# Protein composition of mucus from the pig duodenum (rows 1–218 of 3493)

Mucus was scraped with a spatula from the duodenum, 1 cm below the pyloric sphincter, of a fasted, commercially slaughtered Landrace pig. Proteins were deglycosylated with PNGase, digested and quantified label-free by mass spectrometry.

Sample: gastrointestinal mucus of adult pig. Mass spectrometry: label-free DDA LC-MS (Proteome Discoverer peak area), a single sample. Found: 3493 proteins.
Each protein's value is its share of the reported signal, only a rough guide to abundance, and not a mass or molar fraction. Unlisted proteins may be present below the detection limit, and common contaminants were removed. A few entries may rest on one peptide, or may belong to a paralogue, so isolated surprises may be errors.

1. KRT8 IF rod domain-containing protein [A0A287A8E9]; 23000 ppm
2. ACTG1 Actin gamma 1 [I3LVD5]; 21000 ppm
3. A0A286ZRB3 Histone domain-containing protein; 19000 ppm
4. A0A286ZTM7 Uncharacterized protein; 19000 ppm
5. ALB Serum albumin [A0A287AMK0]; 17000 ppm
6. A0A287A7G8 Histone H2B; 15000 ppm
7. HIST1H1D Histone cluster 1 H1 family member d [A0A5G2QML3]; 15000 ppm
8. HBB Hemoglobin subunit beta [P02067]; 11000 ppm
9. HIST1H2AC Histone H2A [A0A287B959]; 9300 ppm
10. LOC102159655 Histone H2A [F2Z5L2]; 9300 ppm
11. FCGBP Uncharacterized protein [A0A287BCE6]; 9200 ppm
12. AGR2 Anterior gradient 2, protein disulphide isomerase family member [A0A287AM82]; 8000 ppm
13. LMNA Lamin isoform A [A0A287AE06]; 7400 ppm
14. KRT20 Keratin, type I cytoskeletal 20 [F1RXG4]; 7000 ppm
15. LOC100152135 Histone H2B [F1RTQ6]; 6400 ppm
16. HSPA5 Endoplasmic reticulum chaperone BiP [A0A287BIL8]; 6200 ppm
17. EEF1A1 Elongation factor 1-alpha [A0A288CG57]; 6100 ppm
18. HSPA8 Uncharacterized protein [F1S9Q3]; 6100 ppm
19. P51781 Glutathione S-transferase alpha M14; 6100 ppm
20. A0A0A0MY58 Ig-like domain-containing protein; 6000 ppm
21. P62802 Histone H4; 6000 ppm
22. GAPDH Glyceraldehyde-3-phosphate dehydrogenase [P00355]; 5800 ppm
23. YWHAZ 14-3-3 protein zeta/delta [A0A480PLY3]; 5600 ppm
24. HSPA1L Heat shock 70 kDa protein 1-like [A5A8V7]; 5500 ppm
25. YWHAB Tyrosine 3-monooxygenase/tryptophan 5-monooxygenase activation protein beta [F1SDR7]; 5400 ppm
26. ATP5F1B ATP synthase subunit beta [F1SLA0]; 5300 ppm
27. GSTA1 Uncharacterized protein [A0A287AXU5]; 5300 ppm
28. HSP90AB1 Heat shock protein 90 alpha family class B member 1 [F1RQU2]; 5200 ppm
29. HSP90AA1 Heat shock protein HSP 90-alpha [O02705]; 5200 ppm
30. ALDH1A1 Aldehyde dehydrogenase 1 family member A1 [I3LRS5]; 5200 ppm
31. S100G Protein S100-G [P02632]; 5100 ppm
32. HBA Hemoglobin subunit alpha [P01965]; 5000 ppm
33. HSPA1B Heat shock 70 kDa protein 1B [Q6S4N2]; 4900 ppm
34. PFN1 Uncharacterized protein [A0A5G2R9A9]; 4800 ppm
35. ALDOB Fructose-bisphosphate aldolase [A0A286ZZC9]; 4600 ppm
36. PKM Uncharacterized protein [A0A287B7L9]; 4600 ppm
37. CLCA1 Calcium-activated chloride channel regulator 1 [A0A287A0E9]; 4500 ppm
38. ATP1A1 Sodium/potassium-transporting ATPase subunit alpha-1 [A0A5G2QZU7]; 4400 ppm
39. TUBB Tubulin beta chain [Q767L7]; 4300 ppm
40. LOC100737030 IF rod domain-containing protein [A0A287AHM5]; 4100 ppm
41. TUBB2B Tubulin beta-2A chain [A0A287B5H7]; 4100 ppm
42. TUBB4B Tubulin beta 4B class IVb [A0A5G2QGK1]; 4100 ppm
43. YWHAQ Tyrosine 3-monooxygenase/tryptophan 5-monooxygenase activation protein theta [A0A5G2QZA1]; 4000 ppm
44. FABP1 Fatty acid-binding protein, liver [P49924]; 4000 ppm
45. F2Z5K9 Histone domain-containing protein; 3900 ppm
46. SOD1 Superoxide dismutase [Cu-Zn] [P04178]; 3800 ppm
47. KRT18 Keratin 18 [A0A5G2RBD3]; 3800 ppm
48. CRK CRK proto-oncogene, adaptor protein [A0A287A2R9]; 3700 ppm
49. GSTP1 Glutathione S-transferase P [P80031]; 3700 ppm
50. P4HB Protein disulfide-isomerase [G9F6X8]; 3600 ppm
51. CFL1 Cofilin-1 [P10668]; 3600 ppm
52. ATP5F1A ATP synthase subunit alpha [F1RPS8]; 3400 ppm
53. A0A287B626 Ig-like domain-containing protein; 3400 ppm
54. ALDOA Fructose-bisphosphate aldolase [A0A286ZYX8]; 3400 ppm
55. ANXA2 Annexin A2 [K7GKR6]; 3300 ppm
56. TUBB3 Tubulin beta chain [A0A5G2R693]; 3300 ppm
57. TKT Transketolase [A0A5G2RF77]; 3200 ppm
58. TUBA1A Tubulin alpha-1A chain [P02550]; 3200 ppm
59. CES1 Uncharacterized protein [A0A5G2QJR1]; 3200 ppm
60. TPI1 Triosephosphate isomerase [D0G7F6]; 3100 ppm
61. TUBB6 Tubulin beta chain [A0A287B749]; 3100 ppm
62. FAM227B Family with sequence similarity 227 member B [I3LKL8]; 3000 ppm
63. TF Serotransferrin [P09571]; 3000 ppm
64. LOC100739163 Uncharacterized protein [A0A287AZ91]; 2800 ppm
65. IDH1 Isocitrate dehydrogenase [A0A287A8M1]; 2700 ppm
66. YWHAH Tyrosine 3-monooxygenase/tryptophan 5-monooxygenase activation protein eta [F2Z4Y1]; 2700 ppm
67. PDIA3 Protein disulfide-isomerase [F6QA08]; 2600 ppm
68. MUC2 Uncharacterized protein [A0A5G2QSD1]; 2600 ppm
69. FTH1 Ferritin [A0A287AL10]; 2600 ppm
70. HSP90B1 Endoplasmin [Q29092]; 2500 ppm
71. YWHAG Tyrosine 3-monooxygenase/tryptophan 5-monooxygenase activation protein gamma [F2Z4Z1]; 2400 ppm
72. ENO1 Alpha-enolase isoform 1 [A0A480WPU1]; 2400 ppm
73. PDIA4 Protein disulfide-isomerase [F1SAD9]; 2300 ppm
74. VIL1 Villin-1 [F1SRY3]; 2300 ppm
75. A0A5G2QXT5 Ig-like domain-containing protein; 2300 ppm
76. ATP4A Potassium-transporting ATPase alpha chain 1 [P19156]; 2300 ppm
77. TUBA4A Tubulin alpha chain [F2Z5S8]; 2300 ppm
78. UBC Polyubiquitin-C [A0A2C9F3G2]; 2200 ppm
79. APOA1 Apolipoprotein A-I [K7GM40]; 2200 ppm
80. PGK1 Phosphoglycerate kinase [F1RPH0]; 2100 ppm
81. LGALS4 Galectin-4 [Q29058]; 2100 ppm
82. SERPINA3-2 SERPIN domain-containing protein [A0A287AT48]; 2100 ppm
83. DES Desmin [A0A287BSR0]; 2100 ppm
84. HNRNPK Heterogeneous nuclear ribonucleoprotein K isoform c [A0A287B646]; 2100 ppm
85. HSPD1 Uncharacterized protein [A0A287ATN8]; 2100 ppm
86. HNRNPA2B1 Heterogeneous nuclear ribonucleoprotein A2/B1 [A0A481CJY0]; 2000 ppm
87. PGAM1 Phosphoglycerate mutase [A0A287AJQ2]; 2000 ppm
88. RAB1B Ras-related protein Rab-1B [Q06AU7]; 1900 ppm
89. KRT7 Keratin 7 [A0A287AG48]; 1900 ppm
90. ATP1A3 Uncharacterized protein [A0A5G2R034]; 1900 ppm
91. CPS1 Carbamoyl-phosphate synthase 1 [A0A5K1VJQ6]; 1900 ppm
92. ATP5PB ATP synthase peripheral stalk-membrane subunit b [A0A5G2RAC9]; 1800 ppm
93. ARHGDIA Rho GDP dissociation inhibitor alpha [E7EI20]; 1800 ppm
94. VIM Vimentin [P02543]; 1800 ppm
95. TAGLN2 Uncharacterized protein [A0A287AK21]; 1800 ppm
96. SLC25A6 ADP/ATP translocase 3 [A0A287AXS7]; 1800 ppm
97. SLC25A5 ADP/ATP translocase 2 [F2Z565]; 1800 ppm
98. CLIC1 Chloride intracellular channel protein [A0A287B2P1]; 1800 ppm
99. ATP5MF ATP synthase subunit f, mitochondrial [A0A5G2R0H7]; 1700 ppm
100. LOC106510200 Glutathione S-transferase [A0A5G2R4D9]; 1700 ppm
101. SLC25A4 Solute carrier family 25 member 4 [A0A286ZIE8]; 1700 ppm
102. LCP1 Lymphocyte cytosolic protein 1 [A0A286ZYQ4]; 1700 ppm
103. AKR1A1 Aldo-keto reductase family 1 member A1 [P50578]; 1700 ppm
104. LOC106504545 SERPIN domain-containing protein [F1SCC9]; 1700 ppm
105. HNRNPU Heterogeneous nuclear ribonucleoprotein U [A0A286ZVL0]; 1700 ppm
106. EEF2 Eukaryotic translation elongation factor 2 [I3LII3]; 1700 ppm
107. RAB33B RAB33B, member RAS oncogene family [A0A5G2QRP8]; 1700 ppm
108. RAB43 RAB43, member RAS oncogene family [A0A286ZPT3]; 1700 ppm
109. RAB4B Uncharacterized protein [A0A287B4X7]; 1700 ppm
110. RAB4A RAB4A, member RAS oncogene family [A0A5G2QLE6]; 1700 ppm
111. PPIE Peptidyl-prolyl cis-trans isomerase E [F1SV03]; 1600 ppm
112. ACTN4 Actinin alpha 4 [F1RI39]; 1600 ppm
113. RAB1A Ras-related protein Rab-1A [I3L6D2]; 1600 ppm
114. MYH11 Myosin-11 [A0A287BB68]; 1600 ppm
115. MT-CO2 Cytochrome c oxidase subunit 2 [P50667]; 1500 ppm
116. ATP1B1 Sodium/potassium-transporting ATPase subunit beta-1 [P05027]; 1500 ppm
117. FTL Ferritin light chain [P19133]; 1500 ppm
118. RPL4 60S ribosomal protein L4 [A0A5G2R2A7]; 1500 ppm
119. MYH14 Myosin heavy chain 14 [I3LIE3]; 1500 ppm
120. GDI2 Rab GDP dissociation inhibitor beta [A0A5G2QSK4]; 1500 ppm
121. CANX Calnexin [F1S441]; 1400 ppm
122. RPLP0 Large ribosomal subunit protein uL10 [Q29214]; 1400 ppm
123. RPL18 Large ribosomal subunit protein eL18 [Q95342]; 1400 ppm
124. PLS1 Plastin 1 [A0A287BI79]; 1400 ppm
125. DMBT1 Scavenger receptor cysteine-rich domain-containing protein DMBT1 [Q4A3R3]; 1400 ppm
126. CA2 Carbonic anhydrase 2 [F1RXC2]; 1400 ppm
127. A0A5G2R7F0 Glutathione S-transferase; 1400 ppm
128. A0A286ZNH2 Glutathione S-transferase; 1400 ppm
129. CLTC Clathrin heavy chain [I3LGD4]; 1400 ppm
130. RPS9 40S ribosomal protein S9 [I3LEX0]; 1400 ppm
131. PPIA Peptidyl-prolyl cis-trans isomerase A [P62936]; 1400 ppm
132. ARF4 ADP ribosylation factor 4 [A0A5G2R3T3]; 1400 ppm
133. AKR7A2 Uncharacterized protein [A0A5G2R0M9]; 1400 ppm
134. TUFM Elongation factor Tu [F1RFI1]; 1400 ppm
135. ARHGDIB Uncharacterized protein [A0A287B0I3]; 1400 ppm
136. OAT Uncharacterized protein [F1SDP3]; 1400 ppm
137. SERPINB1 Leukocyte elastase inhibitor [F2Z5B1]; 1400 ppm
138. ATP5PD Uncharacterized protein [A0A287A2Y4]; 1400 ppm
139. RPS4X 40S ribosomal protein S4 [A0A287B771]; 1400 ppm
140. RPS19 Small ribosomal subunit protein eS19 [Q29308]; 1300 ppm
141. LMNB1 Lamin B1 [F1RKM0]; 1300 ppm
142. GPI Glucose-6-phosphate isomerase [P08059]; 1300 ppm
143. A0A287B5C1 Uncharacterized protein; 1300 ppm
144. UQCRC2 Ubiquinol-cytochrome c reductase core protein 2 [A0A5G2REY8]; 1300 ppm
145. ADA Adenosine deaminase [A0A5G2QU98]; 1300 ppm
146. A0A287BAB3 Ig-like domain-containing protein; 1300 ppm
147. A0A075B7I6 Ig-like domain-containing protein; 1300 ppm
148. ALDOC Aldolase, fructose-bisphosphate C [A0A286ZWI1]; 1300 ppm
149. TRAP1 Uncharacterized protein [A0A5G2QSC2]; 1300 ppm
150. DYNC1H1 Dynein cytoplasmic 1 heavy chain 1 [A0A287B9W3]; 1300 ppm
151. EZR Ezrin [F1SB42]; 1300 ppm
152. SFPQ Splicing factor proline and glutamine rich [A0A287A4F2]; 1200 ppm
153. A0A287AP28 Ig-like domain-containing protein; 1200 ppm
154. ETFA Electron transfer flavoprotein subunit alpha [A0A5G2QUW1]; 1200 ppm
155. MSN Moesin [A0A287BED9]; 1200 ppm
156. A0A286ZIM1 Ig-like domain-containing protein; 1200 ppm
157. PTBP1 Polypyrimidine tract-binding protein 1 [A0A286ZKQ3]; 1200 ppm
158. SERPINB6 Serpin B6 [I3LCP8]; 1200 ppm
159. RDX Radixin [A0A287AQS9]; 1200 ppm
160. SLA-7 Ig-like domain-containing protein [A0A287BKQ8]; 1100 ppm
161. PEBP1 Uncharacterized protein [F1RKG8]; 1100 ppm
162. ANXA4 Annexin A4 [P08132]; 1100 ppm
163. UGT1A6 UDP-glucuronosyltransferase [F1SM28]; 1100 ppm
164. AHNAK Uncharacterized protein [A0A287A608]; 1100 ppm
165. PLS3 Plastin 3 [K7GQS5]; 1100 ppm
166. TAGLN Transgelin [A0A286ZT82]; 1100 ppm
167. HNRNPM Heterogeneous nuclear ribonucleoprotein M [A0A287BL93]; 1100 ppm
168. PSME2 Proteasome activator complex subunit 2 [Q863Z0]; 1100 ppm
169. PRDX3 Uncharacterized protein [A0A5G2QKD9]; 1100 ppm
170. RPL31 Large ribosomal subunit protein eL31 [P62901]; 1100 ppm
171. CAP1 Adenylyl cyclase-associated protein [F1SMC0]; 1100 ppm
172. HNRNPL Heterogeneous nuclear ribonucleoprotein L [I3LPU8]; 1100 ppm
173. HSPB1 Heat shock protein beta-1 [Q5S1U1]; 1100 ppm
174. SQOR Uncharacterized protein [A0A286ZL94]; 1100 ppm
175. GKN1 Gastrokine-1 [Q8HYA9]; 1100 ppm
176. CDH17 Cadherin 17 [F1RY44]; 1000 ppm
177. CALR Calreticulin [P28491]; 1000 ppm
178. ATP5MG ATP synthase subunit [A0A287A725]; 1000 ppm
179. LDHB L-lactate dehydrogenase B chain [P00336]; 1000 ppm
180. SRSF7 Serine and arginine rich splicing factor 7 [A0A5G2RDD9]; 1000 ppm
181. SDHB Succinate dehydrogenase [ubiquinone] iron-sulfur subunit, mitochondrial [I3LDC1]; 1000 ppm
182. PSME1 Proteasome activator complex subunit 1 [A0A5G2QE76]; 1000 ppm
183. PARK7 DJ-1 protein [Q0R678]; 1000 ppm
184. COX4I1 Cytochrome c oxidase subunit 4 isoform 1, mitochondrial [I3LER5]; 1000 ppm
185. ACTN2 Uncharacterized protein [I3LCP0]; 1000 ppm
186. CDC42 Cell division control protein 42 homolog [Q007T2]; 1000 ppm
187. HSPE1 Uncharacterized protein [A0A287A1U5]; 1000 ppm
188. RPL28 Ribosomal protein L28 [A0A287AJT7]; 990 ppm
189. HADHA Trifunctional enzyme subunit alpha, mitochondrial [Q29554]; 990 ppm
190. LOC100622246 Carbonyl reductase (NADPH) [A0A287BL83]; 990 ppm
191. CKMT1A Creatine kinase U-type, mitochondrial isoform 1 [F1SI77]; 980 ppm
192. HADH Hydroxyacyl-coenzyme A dehydrogenase, mitochondrial [P00348]; 980 ppm
193. PRDX5 Uncharacterized protein [A0A5G2R9D6]; 970 ppm
194. PCBP1 Poly(rC) binding protein 1 [I3LEC2]; 970 ppm
195. EPHX1 Epoxide hydrolase [A0A2C9F385]; 950 ppm
196. SEC61A1 SEC61 translocon alpha 1 subunit [I3LD13]; 950 ppm
197. GSN Gelsolin [P20305]; 950 ppm
198. RAB10 Uncharacterized protein [F2Z5F2]; 950 ppm
199. LOC100155249 IF rod domain-containing protein [A0A287BQI8]; 950 ppm
200. LDHA L-lactate dehydrogenase A chain [P00339]; 940 ppm
201. MAOA Amine oxidase [flavin-containing] A [A0A5G2QTH6]; 940 ppm
202. HNRNPAB Heterogeneous nuclear ribonucleoprotein A/B isoform b [F1S420]; 930 ppm
203. UGDH UDP-glucose 6-dehydrogenase [I3LIM2]; 930 ppm
204. GDI1 Rab GDP dissociation inhibitor [I3L893]; 930 ppm
205. LAD1 Uncharacterized protein [A0A287BSQ4]; 920 ppm
206. GLRX Glutaredoxin-1 [P12309]; 890 ppm
207. CNDP2 Carnosine dipeptidase 2 [F1SNL7]; 890 ppm
208. GFPT1 Glutamine--fructose-6-phosphate transaminase 1 [F1SPM6]; 890 ppm
209. NPM1 Nucleophosmin 1 [A0A5G2QKS9]; 890 ppm
210. HSPA9 Heat shock protein family A (Hsp70) member 9 [F1RGJ3]; 880 ppm
211. RPS8 40S ribosomal protein S8 [F2Z5F5]; 880 ppm
212. RPS6 40S ribosomal protein S6 [F2Z5Q6]; 880 ppm
213. C3 Complement C3 [I3LTB8]; 880 ppm
214. RPN2 Dolichyl-diphosphooligosaccharide--protein glycosyltransferase subunit 2 [I3LLF2]; 880 ppm
215. MTTP Microsomal triglyceride transfer protein large subunit [A0A5G2R2S8]; 870 ppm
216. A0A287A4Y3 Ig-like domain-containing protein; 870 ppm
217. PPIB Peptidyl-prolyl cis-trans isomerase [A0A286ZKG9]; 870 ppm
218. RPL7 Uncharacterized protein [A0A287A8T0]; 870 ppm

Protein S100-G (calbindin-D9k) is present. This protein is characteristic of duodenal enterocytes, which absorb calcium. Enterocyte proteins such as aldolase B, liver-type fatty-acid-binding protein and alpha-class glutathione S-transferases are also present. Serum albumin and haemoglobin are relatively high, indicating some blood in the scraping.